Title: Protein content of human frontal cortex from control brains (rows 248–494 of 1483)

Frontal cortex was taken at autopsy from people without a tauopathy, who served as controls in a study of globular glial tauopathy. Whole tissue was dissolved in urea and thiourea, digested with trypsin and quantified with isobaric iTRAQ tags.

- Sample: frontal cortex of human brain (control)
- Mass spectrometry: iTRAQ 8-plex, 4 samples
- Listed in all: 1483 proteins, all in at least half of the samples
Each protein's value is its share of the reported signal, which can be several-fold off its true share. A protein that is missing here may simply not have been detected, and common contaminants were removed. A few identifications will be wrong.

Succinate--CoA ligase [ADP/GDP-forming] subunit alpha, mitochondrial (SUCLG1) [P53597]: 770 ppm; Filamin-A (FLNA) [P21333]: 760 ppm; AP-2 complex subunit mu (AP2M1) [Q96CW1]: 760 ppm; Plasma membrane calcium-transporting ATPase 2 (ATP2B2) [Q01814]: 760 ppm; Delta-1-pyrroline-5-carboxylate dehydrogenase, mitochondrial (ALDH4A1) [P30038]: 760 ppm; Myosin-10 (MYH10) [P35580]: 760 ppm; Protein NDRG2 (NDRG2) [Q9UN36]: 750 ppm; Myc box-dependent-interacting protein 1 (BIN1) [O00499]: 750 ppm; PH and SEC7 domain-containing protein 3 (PSD3) [Q9NYI0]: 750 ppm; Dihydrolipoyl dehydrogenase, mitochondrial (DLD) [P09622]: 750 ppm; Protein S100-A13 (S100A13) [Q99584]: 750 ppm; Cullin-associated NEDD8-dissociated protein 1 (CAND1) [Q86VP6]: 740 ppm; ATP-dependent 6-phosphofructokinase, platelet type (PFKP) [Q01813]: 730 ppm; Cell adhesion molecule 3 (CADM3) [Q8N126]: 730 ppm; Rho GDP-dissociation inhibitor 1 (ARHGDIA) [P52565]: 730 ppm; Neurocan core protein (NCAN) [O14594]: 720 ppm; Endoplasmin (HSP90B1) [P14625]: 720 ppm; Cytochrome c oxidase subunit 5B, mitochondrial (COX5B) [P10606]: 720 ppm; Coronin-1A (CORO1A) [P31146]: 720 ppm; Ubiquitin thioesterase OTUB1 (OTUB1) [Q96FW1]: 720 ppm; A-type potassium channel modulatory protein DPP6 (DPP6) [P42658]: 720 ppm; Endoplasmic reticulum chaperone BiP (HSPA5) [P11021]: 710 ppm; Dihydropyrimidinase-related protein 3 (DPYSL3) [Q14195]: 710 ppm; T-complex protein 1 subunit theta (CCT8) [P50990]: 710 ppm; Septin-2 (SEPTIN2) [Q15019]: 710 ppm; Alpha-1-acid glycoprotein 1 (ORM1) [P02763]: 710 ppm; Amino acid transporter heavy chain SLC3A2 (SLC3A2) [P08195]: 710 ppm; Neuronal cell adhesion molecule (NRCAM) [Q92823]: 700 ppm; Phytanoyl-CoA hydroxylase-interacting protein-like (PHYHIPL) [Q96FC7]: 700 ppm.
Glutathione S-transferase omega-1 (GSTO1) [P78417]: 700 ppm; Neuroblast differentiation-associated protein AHNAK (AHNAK) [Q09666]: 690 ppm; Non-selective voltage-gated ion channel VDAC3 (VDAC3) [Q9Y277]: 690 ppm; Cytochrome b-c1 complex subunit 2, mitochondrial (UQCRC2) [P22695]: 690 ppm; Dihydropyrimidinase-related protein 5 (DPYSL5) [Q9BPU6]: 680 ppm; Heterogeneous nuclear ribonucleoprotein A0 (HNRNPA0) [Q13151]: 680 ppm; Spectrin beta chain, non-erythrocytic 2 (SPTBN2) [O15020]: 680 ppm; Contactin-associated protein 1 (CNTNAP1) [P78357]: 680 ppm; Acetyl-CoA acetyltransferase, mitochondrial (ACAT1) [P24752]: 680 ppm; Calcineurin subunit B type 1 (PPP3R1) [P63098]: 670 ppm; Beta-synuclein (SNCB) [Q16143]: 670 ppm; Septin-9 (SEPTIN9) [Q9UHD8]: 660 ppm; Leukocyte surface antigen CD47 (CD47) [Q08722]: 660 ppm; Histone H3.2 (H3C15/H3-4/H3-3A/…) [Q71DI3]: 660 ppm; D-3-phosphoglycerate dehydrogenase (PHGDH) [O43175]: 660 ppm; Succinate-semialdehyde dehydrogenase, mitochondrial (ALDH5A1) [P51649]: 650 ppm; ATP synthase peripheral stalk subunit F6, mitochondrial (ATP5PF) [P18859]: 650 ppm; Calcium/calmodulin-dependent protein kinase type II subunit beta (CAMK2B) [Q13554]: 640 ppm; Dynamin-3 (DNM3) [Q9UQ16]: 640 ppm; Stress-induced-phosphoprotein 1 (STIP1) [P31948]: 630 ppm; Adenylyl cyclase-associated protein 1 (CAP1) [Q01518]: 630 ppm; Endophilin-B2 (SH3GLB2) [Q9NR46]: 630 ppm; Succinate--CoA ligase [ADP-forming] subunit beta, mitochondrial (SUCLA2) [Q9P2R7]: 630 ppm; T-complex protein 1 subunit gamma (CCT3) [P49368]: 620 ppm; AP-2 complex subunit alpha-1 (AP2A1) [O95782]: 620 ppm; Cytosolic acyl coenzyme A thioester hydrolase (ACOT7) [O00154]: 620 ppm; Actin-related protein 2/3 complex subunit 5-like protein (ARPC5L) [Q9BPX5]: 620 ppm; Aldo-keto reductase family 1 member B1 (AKR1B1) [P15121]: 620 ppm; 2-oxoglutarate dehydrogenase complex component E1 (OGDH) [Q02218]: 620 ppm.
Histone H4 (H4C1) [P62805]: 620 ppm; Fumarate hydratase, mitochondrial (FH) [P07954]: 610 ppm; Cytochrome c oxidase subunit 7A2, mitochondrial (COX7A2) [P14406]: 610 ppm; Glycoprotein M6B (GPM6B) [B7Z613]: 610 ppm; Trifunctional enzyme subunit alpha, mitochondrial (HADHA) [P40939]: 600 ppm; 1-phosphatidylinositol 4,5-bisphosphate phosphodiesterase beta-1 (PLCB1) [Q9NQ66]: 600 ppm; Tropomyosin alpha-4 chain (TPM4) [P67936]: 600 ppm; Complexin-2 (CPLX2) [Q6PUV4]: 600 ppm; Clathrin light chain B (CLTB) [P09497]: 600 ppm; Limbic system-associated membrane protein (LSAMP) [Q13449]: 600 ppm; Succinyl-CoA:3-ketoacid coenzyme A transferase 1, mitochondrial (OXCT1) [P55809]: 600 ppm; Kelch repeat and BTB domain-containing protein 11 (KBTBD11) [O94819]: 590 ppm; Reticulon-3 (RTN3) [O95197]: 590 ppm; Acyl-CoA-binding protein (DBI) [P07108]: 590 ppm; Glutamine amidotransferase-like class 1 domain-containing protein 3, mitochondrial (GATD3) [P0DPI2]: 590 ppm; Alpha-actinin-4 (ACTN4) [O43707]: 580 ppm; EH domain-containing protein 3 (EHD3) [Q9NZN3]: 580 ppm; Septin-8 (SEPTIN8) [Q92599]: 580 ppm; Adenosylhomocysteinase (AHCY) [P23526]: 570 ppm; NADH dehydrogenase [ubiquinone] flavoprotein 1, mitochondrial (NDUFV1) [P49821]: 570 ppm; Enoyl-CoA hydratase, mitochondrial (ECHS1) [P30084]: 560 ppm; S-phase kinase-associated protein 1 (SKP1) [P63208]: 560 ppm; Dynamin-like GTPase OPA1, mitochondrial (OPA1) [O60313]: 560 ppm; Protein S100-A6 (S100A6) [P06703]: 560 ppm; Glutathione S-transferase Mu 2 (GSTM2) [P28161]: 560 ppm; Dual specificity mitogen-activated protein kinase kinase 1 (MAP2K1) [Q02750]: 560 ppm; Heterogeneous nuclear ribonucleoprotein U (HNRNPU) [Q00839]: 560 ppm; Pyridoxal kinase (PDXK) [O00764]: 550 ppm; Annexin A2 (ANXA2/ANXA2P2) [P07355]: 550 ppm.
ATP synthase F(0) complex subunit g, mitochondrial (ATP5MG) [O75964]: 550 ppm; Pyruvate dehydrogenase E1 component subunit beta, mitochondrial (PDHB) [P11177]: 550 ppm; Cysteine and glycine-rich protein 1 (CSRP1) [P21291]: 540 ppm; Catenin beta-1 (CTNNB1) [P35222]: 540 ppm; NADH-ubiquinone oxidoreductase 75 kDa subunit, mitochondrial (NDUFS1) [P28331]: 540 ppm; Elongation factor 2 (EEF2) [P13639]: 540 ppm; Delta(3,5)-Delta(2,4)-dienoyl-CoA isomerase, mitochondrial (ECH1) [Q13011]: 540 ppm; Cytochrome b-c1 complex subunit 6, mitochondrial (UQCRH/UQCRHL) [P07919]: 530 ppm; Obg-like ATPase 1 (OLA1) [Q9NTK5]: 530 ppm; Myosin-9 (MYH9) [P35579]: 530 ppm; Serotransferrin (TF) [P02787]: 530 ppm; Guanine nucleotide-binding protein G(I)/G(S)/G(O) subunit gamma-2 (GNG2) [P59768]: 520 ppm; Aquaporin-4 (AQP4) [P55087]: 520 ppm; Guanine nucleotide-binding protein G(i) subunit alpha-2 (GNAI2) [P04899]: 520 ppm; 6-phosphogluconate dehydrogenase, decarboxylating (PGD) [P52209]: 520 ppm; ADP/ATP translocase 1 (SLC25A4) [P12235]: 520 ppm; NADH dehydrogenase [ubiquinone] 1 alpha subcomplex subunit 13 (NDUFA13) [Q9P0J0]: 510 ppm; T-complex protein 1 subunit epsilon (CCT5) [P48643]: 510 ppm; T-complex protein 1 subunit delta (CCT4) [P50991]: 510 ppm; Elongation factor 1-gamma (EEF1G) [P26641]: 510 ppm; Cytosol aminopeptidase (LAP3) [P28838]: 510 ppm; Cytoplasmic FMR1-interacting protein 2 (CYFIP2) [Q96F07]: 510 ppm; Protein disulfide-isomerase (P4HB) [P07237]: 510 ppm; Tripeptidyl-peptidase 1 (TPP1) [O14773]: 500 ppm; MICOS complex subunit MIC60 (IMMT) [Q16891]: 500 ppm; 2-iminobutanoate/2-iminopropanoate deaminase (RIDA) [P52758]: 500 ppm; Cell division control protein 42 homolog (CDC42) [P60953]: 500 ppm; Fibrinogen gamma chain (FGG) [P02679]: 500 ppm; Glutaminase kidney isoform, mitochondrial (GLS) [O94925]: 500 ppm.
ProSAAS (PCSK1N) [Q9UHG2]: 490 ppm; Microtubule-associated protein RP/EB family member 2 (MAPRE2) [Q15555]: 490 ppm; Cystatin-B (CSTB) [P04080]: 480 ppm; Tropomyosin 1 (TPM1) [H0YKJ4]: 480 ppm; Heat shock protein 105 kDa (HSPH1) [Q92598]: 480 ppm; Adenylate kinase isoenzyme 5 (AK5) [Q9Y6K8]: 480 ppm; Myosin light polypeptide 6 (MYL6) [P60660]: 480 ppm; Cytochrome b-c1 complex subunit 7 (UQCRB) [P14927]: 480 ppm; Poly(rC)-binding protein 2 (PCBP2) [Q15366]: 480 ppm; Heterogeneous nuclear ribonucleoprotein K (HNRNPK) [P61978]: 470 ppm; Thioredoxin-dependent peroxide reductase, mitochondrial (PRDX3) [P30048]: 470 ppm; Oxidation resistance protein 1 (OXR1) [Q8N573]: 470 ppm; CDGSH iron-sulfur domain-containing protein 1 (CISD1) [Q9NZ45]: 470 ppm; Cell adhesion molecule 2 (CADM2) [Q8N3J6]: 460 ppm; Rap1 GTPase-GDP dissociation stimulator 1 (RAP1GDS1) [P52306]: 460 ppm; Alpha-centractin (ACTR1A) [P61163]: 460 ppm; NADH dehydrogenase [ubiquinone] iron-sulfur protein 5 (NDUFS5) [O43920]: 460 ppm; Splicing factor, proline- and glutamine-rich (SFPQ) [P23246]: 460 ppm; Reticulon-4 (RTN4) [Q9NQC3]: 460 ppm; Adenylate kinase isoenzyme 1 (AK1) [P00568]: 460 ppm; Heat shock 70 kDa protein 4 (HSPA4) [P34932]: 460 ppm; CD9 antigen (CD9) [P21926]: 460 ppm; V-type proton ATPase subunit H (ATP6V1H) [Q9UI12]: 450 ppm; Acylphosphatase-2 (ACYP2) [P14621]: 450 ppm; Dynamin-2 (DNM2) [P50570]: 450 ppm; Plasma membrane calcium-transporting ATPase 1 (ATP2B1) [P20020]: 450 ppm; Ras-related protein Rab-1A (RAB1A) [P62820]: 450 ppm; Ras-related protein Rab-2A (RAB2A/RAB2B) [P61019]: 450 ppm; UTP--glucose-1-phosphate uridylyltransferase (UGP2) [Q16851]: 440 ppm.
Cytosolic 10-formyltetrahydrofolate dehydrogenase (ALDH1L1) [O75891]: 440 ppm; Single-stranded DNA-binding protein, mitochondrial (SSBP1) [Q04837]: 440 ppm; Heat shock-related 70 kDa protein 2 (HSPA2) [P54652]: 440 ppm; Elongation factor 1-alpha 2 (EEF1A2) [Q05639]: 440 ppm; Alpha-soluble NSF attachment protein (NAPA) [P54920]: 440 ppm; Prostaglandin-H2 D-isomerase (PTGDS) [P41222]: 430 ppm; Delta-aminolevulinic acid dehydratase (ALAD) [P13716]: 430 ppm; CaM kinase-like vesicle-associated protein (CAMKV) [E7ETR1]: 430 ppm; Aldo-keto reductase family 1 member A1 (AKR1A1) [P14550]: 420 ppm; Ezrin (EZR) [P15311]: 420 ppm; Clusterin (CLU) [P10909]: 420 ppm; Protein phosphatase 1 regulatory subunit 7 (PPP1R7) [Q15435]: 420 ppm; V-type proton ATPase subunit F (ATP6V1F) [Q16864]: 420 ppm; Neural cell adhesion molecule L1 (L1CAM) [P32004]: 420 ppm; Nucleophosmin (NPM1) [P06748]: 420 ppm; V-type proton ATPase subunit C 1 (ATP6V1C1) [P21283]: 410 ppm; Heterogeneous nuclear ribonucleoproteins C1/C2 (HNRNPC) [P07910]: 410 ppm; Ubiquitin carboxyl-terminal hydrolase 14 (USP14) [P54578]: 410 ppm; Protein kinase C alpha type (PRKCA) [P17252]: 410 ppm; Flavin reductase (NADPH) (BLVRB) [P30043]: 410 ppm; Actin-related protein 2/3 complex subunit 2 (ARPC2) [O15144]: 400 ppm; V-type proton ATPase subunit D (ATP6V1D) [Q9Y5K8]: 400 ppm; Ubiquitin carboxyl-terminal hydrolase 5 (USP5) [P45974]: 400 ppm; Dihydrolipoyllysine-residue acetyltransferase component of pyruvate dehydrogenase complex, mitochondrial (DLAT) [P10515]: 400 ppm; Ras-related protein Rab-6A (RAB6A) [P20340]: 390 ppm; Prelamin-A/C (LMNA) [P02545]: 390 ppm; Nucleolin (NCL) [P19338]: 390 ppm; Glycerol-3-phosphate dehydrogenase, mitochondrial (GPD2) [P43304]: 390 ppm; Vacuolar protein sorting-associated protein 29 (VPS29) [Q9UBQ0]: 390 ppm.
ADP-ribosylation factor 5 (ARF5) [P84085]: 390 ppm; PITH domain-containing protein 1 (PITHD1) [Q9GZP4]: 390 ppm; Synaptic vesicle glycoprotein 2B (SV2B) [Q7L1I2]: 380 ppm; C-terminal-binding protein 1 (CTBP1) [Q13363]: 380 ppm; Dynactin subunit 2 (DCTN2) [Q13561]: 380 ppm; Alpha-2-macroglobulin (A2M) [P01023]: 380 ppm; F-box only protein 2 (FBXO2) [Q9UK22]: 370 ppm; Apolipoprotein A-I (APOA1) [P02647]: 370 ppm; Transaldolase (TALDO1) [P37837]: 370 ppm; Histone H2A.V (H2AZ2/H2AZ1) [Q71UI9]: 370 ppm; Fatty acid-binding protein, brain (FABP7) [O15540]: 370 ppm; Mitochondrial import receptor subunit TOM70 (TOMM70) [O94826]: 360 ppm; BAR/IMD domain-containing adapter protein 2 (BAIAP2) [Q9UQB8]: 360 ppm; Ubiquitin-conjugating enzyme E2 N (UBE2N) [P61088]: 360 ppm; Lamin-B2 (LMNB2) [Q03252]: 360 ppm; Neuroplastin (NPTN) [Q9Y639]: 360 ppm; Synaptogyrin-3 (SYNGR3) [O43761]: 350 ppm; Synaptic vesicle glycoprotein 2A (SV2A) [Q7L0J3]: 350 ppm; 3-ketoacyl-CoA thiolase, mitochondrial (ACAA2) [P42765]: 350 ppm; Flotillin-1 (FLOT1) [O75955]: 350 ppm; Gamma-adducin (ADD3) [Q9UEY8]: 350 ppm; Eukaryotic initiation factor 4A-II (EIF4A2) [Q14240]: 350 ppm; Dihydropyrimidinase-related protein 4 (DPYSL4) [O14531]: 350 ppm; D-dopachrome decarboxylase (DDT/DDTL) [P30046]: 350 ppm; Transforming protein RhoA (RHOA/RHOC) [P61586]: 350 ppm; Ras-related protein Rab-11B (RAB11B/RAB11A) [Q15907]: 350 ppm; Phosphoglucomutase-1 (PGM1) [P36871]: 340 ppm; Protein bassoon (BSN) [Q9UPA5]: 340 ppm; Vesicular glutamate transporter 1 (SLC17A7) [Q9P2U7]: 340 ppm.
Stathmin (STMN1) [P16949]: 340 ppm; Membrane-associated progesterone receptor component 1 (PGRMC1) [O00264]: 340 ppm; Transcriptional activator protein Pur-alpha (PURA) [Q00577]: 330 ppm; Protein NipSnap homolog 3A (NIPSNAP3A) [Q9UFN0]: 330 ppm; ATP synthase peripheral stalk subunit b, mitochondrial (ATP5PB) [P24539]: 330 ppm; Unconventional myosin-Va (MYO5A) [Q9Y4I1]: 330 ppm; Large ribosomal subunit protein P2 (RPLP2) [P05387]: 330 ppm; Heterogeneous nuclear ribonucleoprotein D0 (HNRNPD) [Q14103]: 330 ppm; Dual specificity protein phosphatase 3 (DUSP3) [P51452]: 330 ppm; Sorcin (SRI) [P30626]: 320 ppm; Phospholipid hydroperoxide glutathione peroxidase GPX4 (GPX4) [P36969]: 320 ppm; Catenin alpha-2 (CTNNA2) [P26232]: 320 ppm; Ras-related protein Rab-7a (RAB7A) [P51149]: 320 ppm; Serine/threonine-protein phosphatase 2A activator (PTPA) [Q15257]: 320 ppm; Actin, alpha cardiac muscle 1 (ACTC1/ACTA1) [P68032]: 320 ppm; NADH dehydrogenase [ubiquinone] 1 alpha subcomplex subunit 8 (NDUFA8) [P51970]: 320 ppm; Protein NDRG1 (NDRG1) [Q92597]: 320 ppm; Basement membrane-specific heparan sulfate proteoglycan core protein (HSPG2) [P98160]: 320 ppm; Fibrinogen beta chain (FGB) [P02675]: 320 ppm; Proline-rich transmembrane protein 2 (PRRT2) [Q7Z6L0]: 320 ppm; Guanine nucleotide-binding protein G(I)/G(S)/G(O) subunit gamma-7 (GNG7) [O60262]: 320 ppm; Glutathione S-transferase Mu 3 (GSTM3) [P21266]: 320 ppm; Programmed cell death 6-interacting protein (PDCD6IP) [Q8WUM4]: 310 ppm; Protein-arginine deiminase type-2 (PADI2) [Q9Y2J8]: 310 ppm; F-actin-capping protein subunit beta (CAPZB) [B1AK87]: 310 ppm; Serine/threonine-protein kinase DCLK1 (DCLK1) [O15075]: 310 ppm; S-formylglutathione hydrolase (ESD) [P10768]: 310 ppm; Dihydrolipoyllysine-residue succinyltransferase component of 2-oxoglutarate dehydrogenase complex, mitochondrial (DLST) [P36957]: 310 ppm; Excitatory amino acid transporter 1 (SLC1A3) [P43003]: 310 ppm.
T-complex protein 1 subunit eta (CCT7) [Q99832]: 310 ppm; Serine/threonine-protein phosphatase 2A 55 kDa regulatory subunit B alpha isoform (PPP2R2A) [P63151]: 310 ppm; AP-3 complex subunit beta-2 (AP3B2) [Q13367]: 310 ppm; Small ribosomal subunit protein uS9 (RPS16) [P62249]: 300 ppm; Solute carrier family 25 member 3 (SLC25A3) [Q00325]: 300 ppm; Myelin-oligodendrocyte glycoprotein (MOG) [Q16653]: 300 ppm; Alcohol dehydrogenase class-3 (ADH5) [P11766]: 300 ppm; Isocitrate dehydrogenase [NAD] subunit beta, mitochondrial (IDH3B) [O43837]: 300 ppm; Heterogeneous nuclear ribonucleoprotein M (HNRNPM) [P52272]: 300 ppm; Translationally-controlled tumor protein (TPT1) [P13693]: 300 ppm; Heterogeneous nuclear ribonucleoprotein H (HNRNPH1/HNRNPH2) [P31943]: 300 ppm; Sideroflexin-1 (SFXN1) [Q9H9B4]: 300 ppm; Cytochrome c oxidase subunit 6B1 (COX6B1) [P14854]: 300 ppm; Septin-4 (SEPTIN4) [O43236]: 300 ppm; Phosphatidylinositol 5-phosphate 4-kinase type-2 beta (PIP4K2B) [P78356]: 300 ppm.